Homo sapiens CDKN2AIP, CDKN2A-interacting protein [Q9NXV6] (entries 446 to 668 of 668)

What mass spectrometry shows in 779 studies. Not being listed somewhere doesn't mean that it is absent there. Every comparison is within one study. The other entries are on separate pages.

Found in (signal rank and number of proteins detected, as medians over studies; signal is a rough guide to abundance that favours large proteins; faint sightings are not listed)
• MDA-MB-468 cells — no. 3500 of 6700 (3 studies, 2200 to 3700)
• right atrium — no. 3100 of 5200 (1 study)
• astrocytes — no. 3200 of 5600 (1 study)
• A549 cells (Homo sapiens with Influenza A virus) — no. 4100 of 8800 (2 studies, 2200 to 6000)
• HaCaT cells — no. 4000 of 8400 (3 studies, 1600 to 4700)
• 451Lu cells — no. 2800 of 4000 (1 study)
• jejunal mucosa — no. 3500 of 6400 (1 study)
• HUVEC — no. 4100 of 8500 (3 studies, 3600 to 4100)
• pericytes — no. 3600 of 6500 (1 study)
• oral squamous cell carcinoma — no. 3000 of 4600 (1 study)
• lung endothelial cells — no. 4100 of 8500 (1 study)
• EA.hy926 cells — no. 4000 of 7900 (2 studies, 3800 to 4200)
• endothelial colony forming cells — no. 4100 of 8300 (1 study)
• liver metastasis — no. 3700 of 7000 (1 study)
• AGS cells — no. 3600 of 6500 (2 studies, 3500 to 3700)
• colon — no. 3000 of 4400 (5 studies, 1900 to 3800)
• liver spheroids — no. 3500 of 5900 (1 study)
• HPNE cells — no. 3200 of 4900 (1 study)
• iPSC-derived cardiomyocyte differentiation culture — no. 3000 of 4400 (1 study)
• NT2-D1 cells — no. 3200 of 5000 (1 study)
• H441 cells — no. 4000 of 7700 (2 studies, 3700 to 4300)
• hepatic stellate cells — no. 3700 of 6400 (1 study)
• WM239A cells — no. 3900 of 7200 (1 study)
• brain endothelial cells — no. 4200 of 8500 (1 study)
• anterior lens capsule — no. 3400 of 5500 (1 study)
• SK-N-SH cells (Homo sapiens with Severe acute respiratory syndrome coronavirus 2) — no. 3100 of 4600 (1 study)
• BLM cells — no. 4000 of 7700 (1 study)
• iPSC-derived midbrain dopaminergic neurons — no. 3800 of 6800 (2 studies, 3200 to 4400)
• stem cell-derived islets — no. 3200 of 4700 (1 study)
• LX-2 cells — no. 4000 of 7300 (2 studies, 2900 to 5000)
• monocyte-derived macrophages — no. 3500 of 5800 (5 studies, 1300 to 4100)
• aortic endothelial cells — no. 4300 of 8600 (1 study)
• exocrine pancreas — no. 3800 of 6700 (1 study)
• OV81.2 cells — no. 4000 of 7200 (1 study)
• bone marrow mesenchymal stromal cells — no. 3600 of 5800 (1 study)
• liver endothelial cells — no. 4300 of 8400 (1 study)
• synovial fibroblasts — no. 3600 of 6000 (1 study)
• QBI-293 cells — no. 3900 of 7000 (1 study)
• kidney endothelial cells — no. 4400 of 8500 (1 study)
• SNU-387 cells — no. 3800 of 6300 (2 studies, 3200 to 4300)
• MelJuSo cells — no. 3400 of 5000 (2 studies, 2300 to 4500)
• Huh7 cells (Homo sapiens with MERS coronavirus) — no. 4000 of 6900 (1 study)
• HUVEC-CS cells — no. 3700 of 5900 (1 study)
• thoracic aorta — no. 4000 of 6800 (1 study)
• pluripotent stem cells — no. 3600 of 5600 (1 study)
• hippocampal graft (Homo sapiens with Mus musculus) — no. 4300 of 7600 (1 study)
• NCI-H292 cells — no. 3800 of 6000 (1 study)
• liver sinusoidal endothelial cells — no. 4100 of 6800 (1 study)
• differentiated neural progenitor cells — no. 3800 of 5900 (1 study)
• cholangiocytes — no. 4300 of 7500 (1 study)
• Huh7 cells — no. 4300 of 7500 (8 studies, middle half 3800 to 4600)
• HFF-1 cells (Homo sapiens with Human betaherpesvirus 5) — no. 3500 of 5100 (1 study)
• cardiac endothelial cells — no. 4600 of 8400 (1 study)
• blood outgrowth endothelial cells — no. 4500 of 8300 (1 study)
• cardiac organoids — no. 4100 of 6600 (1 study)
• exocrine pancreas parenchyma — no. 3900 of 5900 (1 study)
• pancreatic stroma — no. 3700 of 5300 (1 study)
• MCF7 and T47D cells — no. 4400 of 7400 (1 study)
• midbrain organoids — no. 4200 of 6300 (1 study)
• vertebra — no. 4000 of 5700 (1 study)
• placenta barrier model — no. 4400 of 7000 (1 study)
• brain — no. 4300 of 6300 (1 study)
• A431 cells — no. 5000 of 8000 (2 studies, 4500 to 5400)
• NCI-H2030 cells — no. 5000 of 7900 (1 study)
• DAOY cells — no. 4800 of 7000 (1 study)

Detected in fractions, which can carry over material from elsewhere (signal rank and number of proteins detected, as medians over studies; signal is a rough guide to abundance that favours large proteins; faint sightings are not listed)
• REH cells, nucleus — no. 340 of 1400 (1 study)
• fibroblasts, nucleus — no. 770 of 6600 (1 study)
• fibroblasts, nucleus (Homo sapiens with Murine respirovirus) — no. 800 of 6600 (1 study)
• MDA-MB-231 cells, nucleus — no. 710 of 4600 (1 study)
• HEK293 cells, polysome fractions 11-20 — no. 500 of 2300 (1 study)
• Huh7 cells, nucleus — no. 700 of 4200 (1 study)
• HAP1 cells, nucleus — no. 530 of 2400 (1 study)
• KBM-7 cells, chromatin — no. 730 of 3200 (1 study)
• BEAS-2B cells, nucleus — no. 880 of 3600 (1 study)
• hippocampus, lysis buffer extract — no. 1100 of 4300 (1 study)
• HBEC34-KT cells, culture medium — no. 1400 of 5000 (1 study)
• K562 cells, NP-40-soluble fraction — no. 1600 of 5400 (1 study)

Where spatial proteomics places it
• nucleus — U2OS cells, NCI-H1568 cells, NCI-H1975 cells, NCI-H2009 cells, NCI-H727 cells, Flp-In 293 cells, HEK293 cells, iNeurons, CFBE41o- cells

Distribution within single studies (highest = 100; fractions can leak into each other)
• autonomic ganglia cancer cell lines 100, ovary cancer cell lines 68, endometrium cancer cell lines 63, stomach cancer cell lines 61, down to biliary tract cancer cell lines 33
• PC-3 cells 100, ABC-1 cells 8, RERF-LC-KJ cells 5
• HCC1569 cells 100, SK-BR-3 cells 79, HCC1937 cells 70, BT-549 cells 70, down to MCF7 cells 33
• HCC38 cells 100, SUM149PT cells 99, BT-20 cells 82, HCC1419 cells 79, down to MCF7 cells 46
• RKO cells 100, induced pluripotent stem cells 53, HT-29 cells 52
• EOL-1 cells 100, OCI-AML2 cells 98, OCI-AML5 cells 97, PL-21 cells 86, down to KG-1 cells 35
• A375 cells 100, RPMI-7951 cells 59, SK-MEL-1 cells 58, SK-MEL-3 cells 53, down to SH-4 cells 15
• TT cells 100, SU.86.86 cells 59, KYSE-270 cells 52, COR-L24 cells 48
• induced pluripotent stem cells 100, iPSC-derived endothelial cells 44, HUVEC 23
• Jurkat cells 100, SK-N-AS cells 92, HEK293T cells 52, CAL-33 cells 29
• RPE1 cells 100, HEK293T cells 61, U2OS cells 56, HCT116 cells 53
• HLE cells 100, HLF cells 96, HepG2 cells 88, PH5CH hepatocytes 84, down to SNU-182 cells 21
• NCI-H1975 cells 100, Jurkat cells 99, K562 cells 96, SK-MEL-2 cells 93, down to MCF7 cells 41
• AsPC-1 cells 100, PANC-1 cells 81, HPAC cells 59, Panc 10.05 cells 43, down to MIA PaCa-2 cells 26
• RKO cells 100, LNCaP cells 95, HepG2 cells 66, Jurkat cells 37, down to U2OS cells 6
• PH5CM-LTb1 cells 100, PH5CH-LTm cells 99, HLE cells 76, HLF cells 72, down to SNU-182 cells 16
• IGROV1 cells 100, CaOV3 cells 81, NIH:OVCAR-3 cells 80, OVSAHO cells 59, down to ES-2 cells 27
• NOMO-1 cells 100, K562 cells 65, MOLM-16 cells 45

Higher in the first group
• NS1 G184R vs NS1 G184 virus (S103/I106 background) — human A549 cells — 1.5x (n=6)
• NS1 G184R vs NS1 G184 virus (dsRNA-binding mutant, F103/M106 background) — human A549 cells — 1.9x (n=6)
• RTCB knockout vs non-targeting control, both pre-treated with interferon alpha — human A549 lung adenocarcinoma cells pre-treated with interferon alpha — 1.6x (n=4)
• HIV-1 and SARS-CoV-2 co-infection vs mock — primary human brain astrocytes cultured from healthy cortical tissue — 1.3x (n=3)
• embryoid bodies vs iPSCs — embryoid bodies differentiated from human hi12 iPSCs vs human hi12 induced pluripotent stem cells — 1.3x (n=3)
• embryoid body differentiation vs undifferentiated stem cells — embryoid bodies differentiated from human HS980 embryonic stem cells vs human HS980 embryonic stem cells — 1.4x (n=3)
• active eosinophilic esophagitis vs controls without active disease — esophageal biopsies from people — 2.9x (n=15)
• 5 µM FRB56 vs untreated — patient-derived GNS166 glioma stem cells cultured as adherent neural stem cell cultures — 1.5x (n=4)
• 40 µM berberine vs DMSO control — human HCT116 colon cancer cells — 3x (n=3, technical repeats)
• chronic heat stress 39 °C for 1 day vs 37 °C, wild type — human HEK293T cells — 1.6x (n=3)
• day 4 vs day 0 of neuronal differentiation — H9 human embryonic stem cells differentiating into induced neurons by NGN2 induction — 1.4x (n=2)
• day 6 vs day 0 of neuronal differentiation — H9 human embryonic stem cells differentiating into induced neurons by NGN2 induction — 1.6x (n=2)
• day 12 vs day 0 of neuronal differentiation — H9 human embryonic stem cells differentiating into induced neurons by NGN2 induction — 1.5x (n=2)
• iPSC 201B7 vs parental dermal fibroblasts — human induced pluripotent stem cells 201B7 vs human dermal fibroblasts HDF1388 in culture — 2x (n=3)
• day 3 of neuronal differentiation vs undifferentiated iPSCs — human KOLF2.1J iPSCs differentiated into neurons in culture — 1.5x (n=5)
• day 3 vs day 0 of doxycycline-induced NGN3 differentiation — human NGN3-inducible iPSC-derived neurons (NGN3m line) differentiated in culture — 1.6x (n=3)
• day 7 of differentiation vs day 0 iPSCs — human Ff-I01 iPSCs differentiated into hepatocyte-like cells in 2D culture — 1.4x (n=3)
• day 17 of differentiation vs day 0 iPSCs — human Ff-I01 iPSCs differentiated into hepatocyte-like cells in 2D culture — 2.1x (n=2)
• day 21 of differentiation vs day 0 iPSCs — human Ff-I01 iPSCs differentiated into hepatocyte-like cells in 2D culture — 1.5x (n=3)
• chronic BRAF-inhibitor resistant vs parental, both DMSO-treated — human K029A melanoma cells — 2.1x (n=3)
• differentiation day 1 (24 h) vs proliferating myoblasts (day -1) — immortalized human KM155C25 skeletal muscle satellite cells — 1.3x (n=3)
• MDA-MB-231 triple-negative breast cancer cells vs non-tumorigenic MCF-10A cells — human MDA-MB-231 breast cancer cells vs human MCF-10A breast epithelial cells — 1.9x (n=9)
• LPS (100 ng/ml, 4 h) vs unstimulated — CD14+ monocytes purified from human peripheral blood and cultured 4 h in RPMI with 5% FCS — 1.7x (n=5)
• CREB knockdown vs control — human neuroblastoma cells — 2.5x (n=3)
• 500 nM brequinar (7 days) vs DMSO — human PaTu-8902 pancreatic cancer cells — 1.5x (n=3)
• 5 uM brequinar (7 days) vs DMSO — human PaTu-8902 pancreatic cancer cells — 2x (n=3)
• differentiated vs undifferentiated, wild type — human SH-SY5Y neuroblastoma cells — 1.6x (n=3)
• retinoic acid then retinoic acid plus TPA in 10% FBS for 6 days vs undifferentiated — human SH-SY5Y neuroblastoma cells — 1.5x (n=3)
• leiomyosarcoma vs undifferentiated pleomorphic sarcoma — formalin-fixed paraffin-embedded soft tissue sarcoma tumours from patients — 1.5x (n=10)
• TBXT-inhibiting DARPin D4 vs control DARPin E3_5, both with non-targeting sgRNA — human UM-Chor1 chordoma cells expressing Cas9 — 1.6x (n=3)
• TBXT-inhibiting DARPin D4 vs control DARPin E3_5, both with IGFBP3 knockout — human UM-Chor1 chordoma cells expressing Cas9 — 1.6x (n=3)

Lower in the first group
• EBV infection (2 days) vs uninfected — primary B cells isolated from human peripheral blood and cultured — 1.5x (n=3)
• EBV infection (4 days) vs uninfected — primary B cells isolated from human peripheral blood and cultured — 1.9x (n=3)
• EBV infection (7 days) vs uninfected — primary B cells isolated from human peripheral blood and cultured — 2x (n=3)
• EBV infection (14 days) vs uninfected — primary B cells isolated from human peripheral blood and cultured — 2.2x (n=3)
• EBV infection (28 days) vs uninfected — primary B cells isolated from human peripheral blood and cultured — 2.2x (n=3)
• BT-549 triple-negative breast cancer cells vs non-tumorigenic MCF-10A cells — human BT-549 breast cancer cells vs human MCF-10A breast epithelial cells — 1.8x (n=9)
• 96 h after BCR stimulation vs before stimulation — primary chronic lymphocytic leukemia B cells from peripheral blood of patients, cultured ex vivo — 1.7x (n=6)
• p62 knockdown vs control shRNA — cultured human cancer cells carrying mutant p53 R273H — 1.7x (n=2)
• p53 and p62 double knockdown vs control shRNA — cultured human cancer cells carrying mutant p53 R273H — 1.7x (n=2)
• PSTK knockout vs wild type — human HT-1080 cells — 1.8x (n=5)
• PSTK knockout vs wild type, both treated with BSO — human HT-1080 cells — 1.7x (n=5)
• day 40 neurons vs undifferentiated iPSCs — human iPSC-derived NGN2-induced glial-free excitatory neurons (igNeurons) differentiated from iPSCs — 2.8x (n=3)
• day 28 of neuronal differentiation vs undifferentiated iPSCs — human KOLF2.1J iPSCs differentiated into neurons in culture — 1.6x (n=5)
• RUNX1 depletion vs control — RNA-crosslinked protein interphase (OOPS) from human KU812 cells — 1.5x (n=3)
• long-term estrogen-deprived (LTED) vs parental, both serum-starved and unstimulated — human MCF7 breast cancer cells — 2.7x (n=3)
• long-term estrogen-deprived (LTED) cells in their own estrogen-free medium vs parental cells in normal medium — human MCF7 breast cancer cells — 2.7x (n=3)
• long-term estrogen deprivation vs parental regular medium — human MCF7 breast cancer cells — 2.8x (n=3)
• radioresistant vs parental (radiosensitive) — human MDA-MB-231 triple-negative breast cancer cells — 1.8x (n=3)
• day 10 vs day 1 of differentiation, with IGF1 — primary human myotubes differentiated in culture from skeletal muscle myoblasts in serum-free medium — 1.7x (n=4)
• day 18 vs day 0 of neuronal induction, 2D culture — human ReNcell neural stem cells differentiated into neurons — 1.4x (n=2)
• day 18 vs day 0 of neuronal induction, 3D culture — human ReNcell neural stem cells differentiated into neurons — 1.5x (n=2)
• FLCN knockout vs FLCN wild-type — human RPTEC/TERT1 renal proximal tubular epithelial cells — 2x (n=3)
• reconditioning with whole blood vs decellularized — tissue-engineered human veins — 1.3x (n=15)
• etoposide-resistant WERI-ETOR vs parental WERI-RB1 — human WERI-RB1 retinoblastoma cells — 1.6x (n=5)
• aging vs control — human WI-38 fibroblast cells — 1.5x

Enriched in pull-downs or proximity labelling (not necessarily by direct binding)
• DHX15 pull-down vs control IgG — immunoprecipitates from cultured human cells carrying a control Renilla sgRNA — 3.3x (n=3)
• XIST RNA FISH+ labeling vs control — streptavidin pull-downs of biotinylated proteins from fixed human cultured cells — 2.1x (n=3)
• 2'MOE phosphorothioate SSO pull-down vs beads alone — streptavidin bead pull-downs from lysates of differentiated human KM571 muscle cells — quantified only in 2'MOE SSO (n=3)
• tcDNA phosphorothioate SSO pull-down vs beads alone — streptavidin bead pull-downs from lysates of differentiated human KM571 muscle cells — quantified only in tcDNA SSO (n=3)
• tcDNA TSB-C1 pull-down vs beads alone — streptavidin bead pull-downs from lysates of differentiated human KM571 muscle cells — quantified only in tcDNA TSB-C1 (n=3)
• TurboID-PARP7 pull-down vs parental cells without TurboID — streptavidin pull-downs of biotinylated proteins from human HAP1 cells — 20x (n=3)
• RBM42-APEX2 pull-down vs parental control without APEX2, untreated — streptavidin pull-downs of biotinylated nuclear proteins from human HCT116 cells — quantified only in RBM42-APEX2 untreated (n=3)
• RBM42-APEX2 pull-down vs parental control without APEX2, both etoposide-treated — streptavidin pull-downs of biotinylated nuclear proteins from human HCT116 cells — quantified only in RBM42-APEX2 etoposide (n=3)
• GFP-METTL9 pull-down vs GFP alone — GFP-Trap pull-downs from human HEK-293 T-REx Flp-In cells — quantified only in GFP-METTL9 (n=3)
• BirA*Flag-tLT330 pull-down vs BirA*Flag alone — streptavidin pull-downs from human HEK293 cells — 3.4x (n=3)
• tLT330-BirA*Flag pull-down vs BirA*Flag alone — streptavidin pull-downs from human HEK293 cells — 3.5x (n=3)
• BioID-Myc-EYA4 pull-down vs BioID-Myc alone — streptavidin pull-downs of biotinylated proteins from human HEK293T cells expressing BioID-Myc constructs — 4.2x (n=4)
• TurboID-FOXN4 pull-down vs TurboID alone — streptavidin pull-downs from human 293T cells expressing TurboID — 9.7x (n=3)
• NUDT5-3xFlag pull-down vs untagged control pull-down — anti-FLAG pull-downs from human HEK293T cells — 2.6x (n=3, technical repeats)
• NUDT5 Y74F-3xFlag pull-down vs untagged control pull-down — anti-FLAG pull-downs from human HEK293T cells — 4x (n=3, technical repeats)
• anti-TBX5 pull-down vs control — anti-TBX5 pull-downs from nuclear extracts of human iPSC-derived cardiac progenitors — quantified only in TBX5 (n=3)
• ARNTL pull-down vs IgG, cells in FBS — RIME pull-downs from human LNCaP prostate cancer cells — 2.4x (n=4)
• ARNTL pull-down vs IgG, cells treated with enzalutamide for 48 h — RIME pull-downs from human LNCaP prostate cancer cells — 2.5x (n=4)
• IFNAR2-TurboID vs Lyn11-GFP-TurboID, both with IFN-α2 for 20 min — streptavidin pull-downs of biotinylated proteins from human MRC-5/hTERT lung fibroblasts expressing TurboID fusions — quantified only in IFNAR2 20 min (n=3)
• IFNAR2-TurboID vs Lyn11-GFP-TurboID, both with IFN-α2 for 60 min — streptavidin pull-downs of biotinylated proteins from human MRC-5/hTERT lung fibroblasts expressing TurboID fusions — quantified only in IFNAR2 60 min (n=3)
• TurboID-TRIM52 pull-down vs TurboID-EGFP pull-down, both untreated — streptavidin pull-downs of biotinylated proteins from human RKO cells expressing TurboID-TRIM52 vs streptavidin pull-downs of biotinylated proteins from human RKO cells expressing TurboID-EGFP — 2.4x (n=3)
• double-stranded ISD vs single-stranded ISD DNA — nucleic acid affinity pull-downs from lysates of human THP-1 cells — 33x (n=3)
• 5' triphosphate ssRNA vs 5' hydroxyl ssRNA — nucleic acid affinity pull-downs from lysates of human THP-1 cells — 4.1x (n=3)
• 5' cap0 dsRNA vs 5' hydroxyl dsRNA — nucleic acid affinity pull-downs from lysates of human THP-1 cells — 120x (n=4)
• HA-RPB3 pull-down vs untagged control pull-down — anti-HA pull-downs of the chromatin fraction from human U2OS SPT6-AID cells — quantified only in HA-RPB3 control (n=3)
• TurboID-TAp53β pull-down vs TurboID alone — streptavidin pull-downs from human U2OS Flp-In T-REx cells expressing TurboID fusions, induced with tetracycline for 24 h — 4.8x (n=3)
• TurboID-Δ133p53α pull-down vs TurboID alone — streptavidin pull-downs from human U2OS Flp-In T-REx cells expressing TurboID fusions, induced with tetracycline for 24 h — 3.1x (n=3)
• TurboID-Δ40p53α pull-down vs TurboID alone — streptavidin pull-downs from human U2OS Flp-In T-REx cells expressing TurboID fusions, induced with tetracycline for 24 h — 3.8x (n=3)

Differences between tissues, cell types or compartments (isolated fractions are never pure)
• nucleus vs cytosol, resting cells — Homo sapiens CD4+ T cells — 3.4x higher (n=3)
• immortalized HCMEC/D3 cells vs primary HBMVEC — Homo sapiens — 1.7x higher (n=3)
• nuclear fraction vs cytoplasmic fraction — Homo sapiens HEK293F cells — 5.8x higher (n=4)
• microsomes vs cell lysate — human HEK293T cells expressing cleavable epitope-tagged SEC61b — 1.8x lower (n=3)
• HUVECs vs iPSCs — Homo sapiens — 4x lower (n=3)
• KURAMOCHI vs OVSAHO cells — Homo sapiens — 1.8x lower (n=6)
• KURAMOCHI vs NIHOVCAR3 cells — Homo sapiens — 2.4x lower (n=6)
• KURAMOCHI vs CAOV3 cells — Homo sapiens — 2.4x lower (n=6)
• CD44-negative GLAST-negative oligodendrocyte-like cells vs CD44-positive GLAST-positive astrocyte-like cells — sorted cells of the IDH1-mutant astrocytoma-derived line LGG275 after growth factor withdrawal — 1.7x higher (n=3)
• low-density vs normal-density neutrophils, both from G-CSF-treated donors — Homo sapiens — 2.3x higher (n=6)
• monocytes vs CD8+ T cells — Homo sapiens — 2.4x lower (n=4)
• nucleus vs cytosol — human neural stem cells — 1.8x higher (n=4)
• hSYN1::dTomato+ neurons vs SOX2::EGFP+ progenitors at day 40 — Homo sapiens — 1.4x higher (n=3)
• RKO cells vs iPSCs — Homo sapiens — 1.9x higher (n=3)

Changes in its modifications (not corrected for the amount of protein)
• S131 phosphorylation (Q9NXV6): 30 min anti-IgM stimulation vs unstimulated, both with DMSO solvent — human BL-2 Burkitt lymphoma cells — 5x higher (n=2)
• S131 phosphorylation (Q9NXV6): 10% serum (10 min) vs untreated — human BT-474 cells — 4.4x higher (n=4)
• S131 phosphorylation (Q9NXV6): 10% serum (10 min) vs untreated — human cardiac myocytes (HCM) in culture — 11x higher (n=4)
• S131 phosphorylation (Q9NXV6): 10% serum (10 min) vs untreated — human DLD-1 cells — 5.9x higher (n=4)
• S131 phosphorylation (Q9NXV6): 10% serum (10 min) vs untreated — human HaCaT cells — 10x higher (n=4)
• S131 phosphorylation (Q9NXV6): activation for 6 h vs unstimulated — human Jurkat T cells — 3.2x higher (n=3)
• S131 phosphorylation (Q9NXV6): vvDD-IL2 vaccinia virus infection vs mock — human PANC-1 pancreatic carcinoma cells — 2.1x higher (n=4)
• S131 phosphorylation (Q9NXV6): okadaic acid vs untreated — human retinal pigment epithelial cells — 5.3x higher (n=3)
• S131 phosphorylation (Q9NXV6): SCF (8 min) vs untreated — human skin-derived mast cells cultured from skin — quantified only in SCF 8 min (n=3)
• S131 phosphorylation (Q9NXV6): additional 10% serum (10 min) vs untreated — human SU-DHL-4 cells — 2.7x higher (n=4)
• S131 phosphorylation (Q9NXV6): LB-100 (4 µM, 12 h) vs untreated — human SW-480 colorectal adenocarcinoma cells — quantified only in LB-100 (n=4)
• S151 phosphorylation (Q9NXV6): 30 min anti-IgM stimulation vs unstimulated, both with DMSO solvent — human BL-2 Burkitt lymphoma cells — 2.2x higher (n=2)
• S151 phosphorylation (Q9NXV6): 10% serum (10 min) vs untreated — human BT-474 cells — 4.2x higher (n=4)
• S151 phosphorylation (Q9NXV6): 10% serum (10 min) vs untreated — human cardiac myocytes (HCM) in culture — 8.7x higher (n=4)
• S151 phosphorylation (Q9NXV6): Prostetin (250 nM, 1 h) vs DMSO, both stimulated with bFGF — human D425 medulloblastoma cells — 2x lower (n=3)
• S151 phosphorylation (Q9NXV6): 10% serum (10 min) vs untreated — human DLD-1 cells — 8.6x higher (n=4)
• S152 phosphorylation (Q9NXV6): 30 min anti-IgM stimulation vs unstimulated, both with DMSO solvent — human BL-2 Burkitt lymphoma cells — 1.6x higher (n=2)
• S198 phosphorylation (Q9NXV6): DYRK1B-SFB overexpression (doxycycline, 36 h) vs DYRK1B control line — human RPE1 epithelial cells — 1.6x lower (n=2)
• S201 phosphorylation (Q9NXV6): USP7 inhibitor (2 h) vs untreated — human retinal pigment epithelial cells — 3.7x higher (n=3)
• S201 phosphorylation (Q9NXV6): USP7 inhibitor (4 h) vs untreated — human retinal pigment epithelial cells — 3.4x higher (n=2)
• S201 phosphorylation (Q9NXV6): okadaic acid vs untreated — human retinal pigment epithelial cells — 6.4x higher (n=3)
• S201 phosphorylation (Q9NXV6): kinase-dead DYRK1A(K188R)-SFB vs wild-type DYRK1A-SFB overexpression — human RPE-1 retinal pigment epithelial cells — 1.8x lower (n=4)
• S268 phosphorylation (Q9NXV6): vvDD-IL2 vaccinia virus infection vs mock — human PANC-1 pancreatic carcinoma cells — 1.5x lower (n=4)
• S382 phosphorylation (Q9NXV6): 30 min anti-IgM stimulation vs unstimulated, both with DMSO solvent — human BL-2 Burkitt lymphoma cells — 2.3x lower (n=2)
• S389 phosphorylation (Q9NXV6): 10% serum (10 min) vs untreated — human ML-1 cells — 2.5x higher (n=4)
• T346 phosphorylation (Q9NXV6): 30 min anti-IgM stimulation vs unstimulated, both with DMSO solvent — human BL-2 Burkitt lymphoma cells — 2x lower (n=2)
• Y115 phosphotyrosine (Q9NXV6): BTK L528W vs wild-type BTK, both DMSO-treated — human TMD8 lymphoma cells expressing BTK — 1.7x lower (n=2)
• Y115 phosphotyrosine (Q9NXV6): pirtobrutinib vs DMSO in wild-type BTK cells — human TMD8 lymphoma cells expressing BTK — 2.6x lower (n=2)
• Y115 phosphotyrosine (Q9NXV6): pirtobrutinib vs DMSO in BTK L528W cells — human TMD8 lymphoma cells expressing BTK — 4.3x lower (n=3)